# Rattus norvegicus Rapgef3, Rap guanine nucleotide exchange factor 3

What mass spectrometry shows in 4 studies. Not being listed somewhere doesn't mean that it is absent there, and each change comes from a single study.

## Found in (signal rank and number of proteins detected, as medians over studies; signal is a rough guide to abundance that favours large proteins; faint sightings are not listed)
• glomerulus; no. 1100 of 6200 (1 study)
• kidney tubules; no. 3100 of 5900 (1 study)
• spinal cord; no. 3500 of 5500 (2 studies, 2600 to 4400)
• heart; no. 4200 of 6700 (1 study)

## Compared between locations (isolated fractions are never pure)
• tubules vs glomeruli, after ex vivo perifusion, in Rattus norvegicus: 11x lower (n=3)